## Homo sapiens CHST10 (Carbohydrate sulfotransferase 10)

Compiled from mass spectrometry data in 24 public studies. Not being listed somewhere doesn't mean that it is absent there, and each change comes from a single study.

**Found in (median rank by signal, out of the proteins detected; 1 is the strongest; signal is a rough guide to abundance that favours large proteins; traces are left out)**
* cerebrospinal fluid | #670 of 1300 (5 studies, 370 to 890)
* aqueous humor | #790 of 1500 (2 studies, 640 to 940)
* telencephalic organoids | #3600 of 5900 (1 study)
* iPSC-derived cardiac cells | #4000 of 6800 (1 study)
* neurons | #3800 of 5800 (1 study)
* neural progenitor cells | #3800 of 5700 (1 study)
* iPSC-derived dopaminergic neurons | #4700 of 8800 (1 study)
* double-positive cells | #3800 of 5800 (1 study)
* cortical organoids | #4100 of 6100 (1 study)
* induced pluripotent stem cells | #4600 of 7100 (1 study)
* D283 Med cells | #5700 of 9600 (1 study)
* Mast97 cells | #5700 of 8700 (1 study)
* MAST109 cells | #5900 of 8700 (1 study)
* embryoid bodies | #6400 of 9500 (1 study)
* iPSC-derived cardiomyocytes | #7300 of 11000 (1 study)

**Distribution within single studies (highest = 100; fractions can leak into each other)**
* soft tissue cancer cell lines 100, bone cancer cell lines 58, pleura cancer cell lines 55
* HCC1569 cells 100, HCC1187 cells 79, BT-549 cells 70, LCC2 cells 65, down to SK-BR-3 cells 40
* HCC2157 cells 100, HCC1599 cells 87, BT-549 cells 80, MDA-MB-231 cells 66, down to MDA-MB-468 cells 38
* BE-13 cells 100, Jurkat cells 98, A3 cells 97, Kasumi-10 cells 95, down to NALL-1 cells 31

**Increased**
* JNJ-64619178 plus indisulam (96 h) vs DMSO — human PSN1 pancreatic cancer cells — 1.7× (n=8)
* day 18 vs day 0 of neuronal induction, 3D culture — human ReNcell neural stem cells differentiated into neurons — 1.4× (n=2)

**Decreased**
* TGS1 knockdown vs control shRNA — human acute myeloid leukaemia cells — 1.8× (n=3)
* day 14 of neuronal induction vs undifferentiated iPSCs — human iPSC-derived cells carrying doxycycline-inducible NGN2, cultured feeder-free — 1.8× (n=3)
* chronic BRAF-inhibitor resistant vs parental, both DMSO-treated — human K029A melanoma cells — 1.4× (n=3)